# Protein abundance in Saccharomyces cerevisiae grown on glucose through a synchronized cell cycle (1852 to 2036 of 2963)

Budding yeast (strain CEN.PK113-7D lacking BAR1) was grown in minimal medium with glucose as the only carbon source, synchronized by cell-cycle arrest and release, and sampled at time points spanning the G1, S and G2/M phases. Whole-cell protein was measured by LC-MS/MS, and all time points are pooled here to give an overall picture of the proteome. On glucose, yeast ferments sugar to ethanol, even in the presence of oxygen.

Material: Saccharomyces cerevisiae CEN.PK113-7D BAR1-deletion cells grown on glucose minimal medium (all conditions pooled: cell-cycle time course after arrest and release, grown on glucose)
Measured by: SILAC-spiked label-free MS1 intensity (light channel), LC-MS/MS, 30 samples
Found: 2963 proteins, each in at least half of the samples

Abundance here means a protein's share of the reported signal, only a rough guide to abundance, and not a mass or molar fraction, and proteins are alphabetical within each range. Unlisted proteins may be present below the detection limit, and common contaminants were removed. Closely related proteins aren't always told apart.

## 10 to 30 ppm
{"symbol": "BUD23", "accession": "P25627", "protein_name": "18S rRNA (guanine(1575)-N(7))-methyltransferase"}
{"symbol": "BUD27", "accession": "P43573", "protein_name": "Bud site selection protein 27"}
{"symbol": "CAB3", "accession": "P36076", "protein_name": "Coenzyme A biosynthesis protein 3"}
{"symbol": "COX8", "accession": "P04039", "protein_name": "Cytochrome c oxidase subunit 8, mitochondrial"}
{"symbol": "DPH2", "accession": "P32461", "protein_name": "2-(3-amino-3-carboxypropyl)histidine synthase subunit 2"}
{"symbol": "ECM4", "accession": "P36156", "protein_name": "Glutathione S-transferase omega-like 2"}
{"symbol": "EUG1", "accession": "P32474", "protein_name": "Protein disulfide-isomerase EUG1"}
{"symbol": "GLC3", "accession": "P32775", "protein_name": "1,4-alpha-glucan-branching enzyme"}
{"symbol": "HRR25", "accession": "P29295", "protein_name": "Casein kinase I homolog HRR25"}
{"symbol": "MRP2", "accession": "P10663", "protein_name": "Small ribosomal subunit protein uS14m"}
{"symbol": "OPI10", "accession": "Q08202", "protein_name": "Protein OPI10"}
{"symbol": "PSD1", "accession": "P39006", "protein_name": "Phosphatidylserine decarboxylase proenzyme 1, mitochondrial"}
{"symbol": "RGD1", "accession": "P38339", "protein_name": "RHO GTPase-activating protein RGD1"}
{"symbol": "RPP1", "accession": "P38786", "protein_name": "Ribonuclease P/MRP protein subunit RPP1"}
{"symbol": "SGM1", "accession": "P47166", "protein_name": "Protein SGM1"}
{"symbol": "SGV1", "accession": "P23293", "protein_name": "Serine/threonine-protein kinase BUR1"}
{"symbol": "SOL4", "accession": "P53315", "protein_name": "6-phosphogluconolactonase 4"}
{"symbol": "SSF2", "accession": "Q12153", "protein_name": "Ribosome biogenesis protein SSF2"}
{"symbol": "UBR1", "accession": "P19812", "protein_name": "E3 ubiquitin-protein ligase UBR1"}
{"symbol": "VTA1", "accession": "Q06263", "protein_name": "Vacuolar protein sorting-associated protein VTA1"}
{"symbol": "YAT1", "accession": "P80235", "protein_name": "Putative mitochondrial carnitine O-acetyltransferase"}
{"symbol": "YBL055C", "accession": "P34220", "protein_name": "Deoxyribonuclease Tat-D"}
{"symbol": "YDR381C-A", "accession": "Q3E6R5", "protein_name": "Uncharacterized mitochondrial outer membrane protein YDR381C-A"}
{"symbol": "YJR096W", "accession": "P47137", "protein_name": "Uncharacterized oxidoreductase YJR096W"}
{"symbol": "YPR098C", "accession": "Q06089", "protein_name": "Uncharacterized mitochondrial outer membrane protein YPR098C"}

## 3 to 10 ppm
{"gene": "AAT1", "accession": "Q01802", "description": "Aspartate aminotransferase, mitochondrial"}
{"gene": "AIM6", "accession": "Q07716", "description": "Altered inheritance of mitochondria protein 6"}
{"gene": "ANP1", "accession": "P32629", "description": "Mannan polymerase II complex ANP1 subunit"}
{"gene": "AOS1", "accession": "Q06624", "description": "DNA damage tolerance protein RHC31"}
{"gene": "APL4", "accession": "Q12028", "description": "AP-1 complex subunit gamma-1"}
{"gene": "APM3", "accession": "P38153", "description": "AP-3 complex subunit mu"}
{"gene": "ARC19", "accession": "P33204", "description": "Actin-related protein 2/3 complex subunit 4"}
{"gene": "ARP4", "accession": "P80428", "description": "Actin-related protein 4"}
{"gene": "ARP8", "accession": "Q12386", "description": "Actin-like protein ARP8"}
{"gene": "AST2", "accession": "P39945", "description": "Protein AST2"}
{"gene": "ATG34", "accession": "Q12292", "description": "Autophagy-related protein 34"}
{"gene": "BOL1", "accession": "Q3E793", "description": "BolA-like protein 1"}
{"gene": "BUD14", "accession": "P27637", "description": "Bud site selection protein 14"}
{"gene": "CEX1", "accession": "Q12453", "description": "Cytoplasmic export protein 1"}
{"gene": "CHZ1", "accession": "P40019", "description": "Histone H2A.Z-specific chaperone CHZ1"}
{"gene": "CMC1", "accession": "P36064", "description": "COX assembly mitochondrial protein"}
{"gene": "COQ8", "accession": "P27697", "description": "Atypical kinase COQ8, mitochondrial"}
{"gene": "CSE1", "accession": "P33307", "description": "Importin alpha re-exporter"}
{"gene": "CSL4", "accession": "P53859", "description": "Exosome complex component CSL4"}
{"gene": "CSS1", "accession": "P40442", "description": "Secreted protein CSS1"}
{"gene": "CST6", "accession": "P40535", "description": "ATF/CREB activator 2"}
{"gene": "CTA1", "accession": "P15202", "description": "Peroxisomal catalase A"}
{"gene": "CWH41", "accession": "P53008", "description": "Mannosyl-oligosaccharide glucosidase"}
{"gene": "CYC3", "accession": "P06182", "description": "Holocytochrome-c synthase"}
{"gene": "DDP1", "accession": "Q99321", "description": "Diphosphoinositol polyphosphate phosphohydrolase DDP1"}
{"gene": "DID4", "accession": "P36108", "description": "DOA4-independent degradation protein 4"}
{"gene": "DSD1", "accession": "P53095", "description": "D-serine dehydratase"}
{"gene": "DUS1", "accession": "P53759", "description": "tRNA-dihydrouridine(16/17) synthase [NAD(P)(+)]"}
{"gene": "ECM16", "accession": "Q04217", "description": "Probable ATP-dependent RNA helicase DHR1"}
{"gene": "EFM1", "accession": "P38732", "description": "Protein-lysine N-methyltransferase EFM1"}
{"gene": "ELP4", "accession": "Q02884", "description": "Elongator complex protein 4"}
{"gene": "EMC10", "accession": "Q12025", "description": "Endoplasmic reticulum membrane protein complex subunit 10"}
{"gene": "ENT2", "accession": "Q05785", "description": "Epsin-2"}
{"gene": "ERP3", "accession": "Q12403", "description": "Protein ERP3"}
{"gene": "FBP1", "accession": "P09201", "description": "Fructose-1,6-bisphosphatase"}
{"gene": "FBP26", "accession": "P32604", "description": "Fructose-2,6-bisphosphatase"}
{"gene": "FCP1", "accession": "Q03254", "description": "RNA polymerase II subunit A C-terminal domain phosphatase"}
{"gene": "FET5", "accession": "P43561", "description": "Iron transport multicopper oxidase FET5"}
{"gene": "FIP1", "accession": "P45976", "description": "Pre-mRNA polyadenylation factor FIP1"}
{"gene": "FTR1", "accession": "P40088", "description": "Plasma membrane iron permease"}
{"gene": "GCN3", "accession": "P14741", "description": "Translation initiation factor eIF2B subunit alpha"}
{"gene": "GEP7", "accession": "P53171", "description": "Genetic interactor of prohibitin 7, mitochondrial"}
{"gene": "GGA1", "accession": "Q06336", "description": "ADP-ribosylation factor-binding protein GGA1"}
{"gene": "GPA2", "accession": "P10823", "description": "Guanine nucleotide-binding protein alpha-2 subunit"}
{"gene": "HAT2", "accession": "P39984", "description": "Histone acetyltransferase type B subunit 2"}
{"gene": "HIS2", "accession": "P38635", "description": "Histidinol-phosphatase"}
{"gene": "HPM1", "accession": "P40481", "description": "Histidine protein methyltransferase 1"}
{"gene": "ICP55", "accession": "P40051", "description": "Intermediate cleaving peptidase 55"}
{"gene": "KIP1", "accession": "P28742", "description": "Kinesin-like protein KIP1"}
{"gene": "LCB2", "accession": "P40970", "description": "Serine palmitoyltransferase 2"}
{"gene": "LSM6", "accession": "Q06406", "description": "LSM complex subunit LSM6"}
{"gene": "LTV1", "accession": "P34078", "description": "Protein LTV1"}
{"gene": "MAK3", "accession": "Q03503", "description": "N-alpha-acetyltransferase 30"}
{"gene": "MDH2", "accession": "P22133", "description": "Malate dehydrogenase, cytoplasmic"}
{"gene": "MHO1", "accession": "P47085", "description": "MEMO1 family protein MHO1"}
{"gene": "MOD5", "accession": "P07884", "description": "tRNA dimethylallyltransferase"}
{"gene": "MRP35", "accession": "P53921", "description": "Large ribosomal subunit protein bL35m"}
{"gene": "MRPL37", "accession": "P36532", "description": "Large ribosomal subunit protein mL54"}
{"gene": "MRPL4", "accession": "P36517", "description": "Large ribosomal subunit protein uL29m"}
{"gene": "MSD1", "accession": "P15179", "description": "Aspartate--tRNA ligase, mitochondrial"}
{"gene": "MSF1", "accession": "P08425", "description": "Phenylalanine--tRNA ligase, mitochondrial"}
{"gene": "MSN5", "accession": "P52918", "description": "Protein MSN5"}
{"gene": "MSW1", "accession": "P04803", "description": "Tryptophan--tRNA ligase, mitochondrial"}
{"gene": "MTF2", "accession": "P10849", "description": "Mitochondrial translation factor 2"}
{"gene": "MYO4", "accession": "P32492", "description": "Myosin-4"}
{"gene": "MZM1", "accession": "Q03429", "description": "Mitochondrial zinc maintenance protein 1, mitochondrial"}
{"gene": "NPY1", "accession": "P53164", "description": "NAD-capped RNA hydrolase NPY1"}
{"gene": "NUP100", "accession": "Q02629", "description": "Nucleoporin NUP100/NSP100"}
{"gene": "NUP53", "accession": "Q03790", "description": "Nucleoporin NUP53"}
{"gene": "NYV1", "accession": "Q12255", "description": "Vacuolar v-SNARE NYV1"}
{"gene": "ODC1", "accession": "Q03028", "description": "Mitochondrial 2-oxodicarboxylate carrier 1"}
{"gene": "OTU1", "accession": "P43558", "description": "Ubiquitin thioesterase OTU1"}
{"gene": "OXA1", "accession": "P39952", "description": "Mitochondrial inner membrane protein OXA1"}
{"gene": "PAL1", "accession": "Q05518", "description": "Protein PAL1"}
{"gene": "PAP1", "accession": "P29468", "description": "Poly(A) polymerase"}
{"gene": "PCT1", "accession": "P13259", "description": "Choline-phosphate cytidylyltransferase"}
{"gene": "PEA2", "accession": "P40091", "description": "Protein PEA2"}
{"gene": "PET117", "accession": "Q02771", "description": "Protein PET117, mitochondrial"}
{"gene": "PIN3", "accession": "Q06449", "description": "[PSI+] inducibility protein 3"}
{"gene": "POM152", "accession": "P39685", "description": "Nucleoporin POM152"}
{"gene": "POT1", "accession": "P27796", "description": "3-ketoacyl-CoA thiolase, peroxisomal"}
{"gene": "PPZ1", "accession": "P26570", "description": "Serine/threonine-protein phosphatase PP-Z1"}
{"gene": "PTC1", "accession": "P35182", "description": "Protein phosphatase 2C homolog 1"}
{"gene": "PTK2", "accession": "P47116", "description": "Serine/threonine-protein kinase PTK2/STK2"}
{"gene": "RBS1", "accession": "Q05672", "description": "RNA-binding suppressor of PAS kinase protein 1"}
{"gene": "REF2", "accession": "P42073", "description": "RNA end formation protein 2"}
{"gene": "REX4", "accession": "Q08237", "description": "RNA exonuclease 4"}
{"gene": "RFA3", "accession": "P26755", "description": "Replication factor A protein 3"}
{"gene": "RHO5", "accession": "P53879", "description": "GTP-binding protein RHO5"}
{"gene": "RIA1", "accession": "P53893", "description": "Ribosome assembly protein 1"}
{"gene": "RIB2", "accession": "Q12362", "description": "Bifunctional protein RIB2"}
{"gene": "RIX1", "accession": "P38883", "description": "Pre-rRNA-processing protein RIX1"}
{"gene": "RKM4", "accession": "Q12504", "description": "Ribosomal lysine N-methyltransferase 4"}
{"gene": "RPB7", "accession": "P34087", "description": "DNA-directed RNA polymerase II subunit RPB7"}
{"gene": "RPC17", "accession": "P47076", "description": "DNA-directed RNA polymerase III subunit RPC9"}
{"gene": "RPC82", "accession": "P32349", "description": "DNA-directed RNA polymerase III subunit RPC3"}
{"gene": "RQC1", "accession": "Q05468", "description": "Ribosome quality control complex subunit 1"}
{"gene": "RRP43", "accession": "P25359", "description": "Exosome complex component RRP43"}
{"gene": "RRT14", "accession": "P40470", "description": "Regulator of rDNA transcription protein 14"}
{"gene": "RSC9", "accession": "Q03124", "description": "Chromatin structure-remodeling complex subunit RSC9"}
{"gene": "RSM18", "accession": "P40033", "description": "Small ribosomal subunit protein bS18m"}
{"gene": "RTK1", "accession": "Q12100", "description": "Probable serine/threonine-protein kinase RTK1"}
{"gene": "RTN2", "accession": "Q12443", "description": "Reticulon-like protein 2"}
{"gene": "RUP1", "accession": "Q12242", "description": "UBA domain-containing protein RUP1"}
{"gene": "SAM50", "accession": "P53969", "description": "Sorting assembly machinery 50 kDa subunit"}
{"gene": "SCM4", "accession": "P32564", "description": "Protein SCM4"}
{"gene": "SCP1", "accession": "Q08873", "description": "Transgelin"}
{"gene": "SCS7", "accession": "Q03529", "description": "Ceramide very long chain fatty acid hydroxylase SCS7"}
{"gene": "SDH3", "accession": "P33421", "description": "Succinate dehydrogenase [ubiquinone] cytochrome b subunit, mitochondrial"}
{"gene": "SDH6", "accession": "Q3E785", "description": "Succinate dehydrogenase assembly factor 1, mitochondrial"}
{"gene": "SEC15", "accession": "P22224", "description": "Exocyst complex component SEC15"}
{"gene": "SEM1", "accession": "O94742", "description": "26S proteasome complex subunit SEM1"}
{"gene": "SKY1", "accession": "Q03656", "description": "Serine/threonine-protein kinase SKY1"}
{"gene": "SLM4", "accession": "P38247", "description": "Protein SLM4"}
{"gene": "SMD3", "accession": "P43321", "description": "Small nuclear ribonucleoprotein Sm D3"}
{"gene": "SMX3", "accession": "P54999", "description": "Small nuclear ribonucleoprotein F"}
{"gene": "SNX4", "accession": "P47057", "description": "Sorting nexin-4"}
{"gene": "SOP4", "accession": "P39543", "description": "Protein SOP4"}
{"gene": "SPB4", "accession": "P25808", "description": "ATP-dependent rRNA helicase SPB4"}
{"gene": "SPT4", "accession": "P32914", "description": "Transcription elongation factor SPT4"}
{"gene": "SRB2", "accession": "P34162", "description": "Mediator of RNA polymerase II transcription subunit 20"}
{"gene": "SWD2", "accession": "P36104", "description": "COMPASS component SWD2"}
{"gene": "SWH1", "accession": "P35845", "description": "Oxysterol-binding protein homolog 1"}
{"gene": "SWI3", "accession": "P32591", "description": "SWI/SNF complex subunit SWI3"}
{"gene": "TAF10", "accession": "Q12030", "description": "SAGA complex/transcription factor TFIID complex subunit TAF10"}
{"gene": "TDA2", "accession": "P40045", "description": "Topoisomerase I damage affected protein 2"}
{"gene": "TIM54", "accession": "P47045", "description": "Mitochondrial import inner membrane translocase subunit TIM54"}
{"gene": "TMC1", "accession": "Q08422", "description": "AN1-type zinc finger protein TMC1"}
{"gene": "TOA2", "accession": "P32774", "description": "Transcription initiation factor IIA subunit 2"}
{"gene": "TRM3", "accession": "Q07527", "description": "tRNA (guanosine(18)-2'-O)-methyltransferase"}
{"gene": "TRP1", "accession": "P00912", "description": "N-(5'-phosphoribosyl)anthranilate isomerase"}
{"gene": "TSR2", "accession": "Q06672", "description": "Pre-rRNA-processing protein TSR2"}
{"gene": "TYW1", "accession": "Q08960", "description": "S-adenosyl-L-methionine-dependent tRNA 4-demethylwyosine synthase"}
{"gene": "TYW3", "accession": "P53177", "description": "tRNA wybutosine-synthesizing protein 3"}
{"gene": "UBA4", "accession": "P38820", "description": "Adenylyltransferase and sulfurtransferase UBA4"}
{"gene": "UBP14", "accession": "P38237", "description": "Ubiquitin carboxyl-terminal hydrolase 14"}
{"gene": "UFD2", "accession": "P54860", "description": "E4 ubiquitin-protein ligase UFD2"}
{"gene": "ULP1", "accession": "Q02724", "description": "Ubiquitin-like-specific protease 1"}
{"gene": "UTR2", "accession": "P32623", "description": "Congo red hypersensitive protein 2"}
{"gene": "VMA22", "accession": "P38784", "description": "Vacuolar ATPase assembly protein VMA22"}
{"gene": "VPS27", "accession": "P40343", "description": "Vacuolar protein sorting-associated protein 27"}
{"gene": "WWM1", "accession": "P43582", "description": "WW domain-containing protein WWM1"}
{"gene": "XKS1", "accession": "P42826", "description": "Xylulose kinase"}
{"gene": "YBR053C", "accession": "P38235", "description": "Uncharacterized protein YBR053C"}
{"gene": "YCF1", "accession": "P39109", "description": "Metal resistance protein YCF1"}
{"gene": "YCK3", "accession": "P39962", "description": "Casein kinase I homolog 3"}
{"gene": "YDL157C", "accession": "Q12082", "description": "Uncharacterized protein YDL157C, mitochondrial"}
{"gene": "YER010C", "accession": "P40011", "description": "4-hydroxy-4-methyl-2-oxoglutarate aldolase"}
{"gene": "YGL039W", "accession": "P53183", "description": "Putative uncharacterized oxidoreductase YGL039W"}
{"gene": "YGR111W", "accession": "P53265", "description": "Uncharacterized protein YGR111W"}
{"gene": "YGR250C", "accession": "P53316", "description": "Uncharacterized RNA-binding protein YGR250C"}
{"gene": "YJR142W", "accession": "P47173", "description": "Uncharacterized protein YJR142W"}
{"gene": "YKL023W", "accession": "P36103", "description": "Uncharacterized protein YKL023W"}
{"gene": "YKR070W", "accession": "P36151", "description": "Mitochondrial hydrolase YKR070W"}
{"gene": "YLF2", "accession": "P38746", "description": "Obg-like ATPase homolog"}
{"gene": "YLR363W-A", "accession": "Q3E747", "description": "Uncharacterized protein YLR363W-A"}
{"gene": "YMR090W", "accession": "Q04304", "description": "UPF0659 protein YMR090W"}
{"gene": "YOR289W", "accession": "Q12012", "description": "Uncharacterized protein YOR289W"}
{"gene": "YPK2", "accession": "P18961", "description": "Serine/threonine-protein kinase YPK2/YKR2"}
{"gene": "YPT32", "accession": "P51996", "description": "GTP-binding protein YPT32/YPT11"}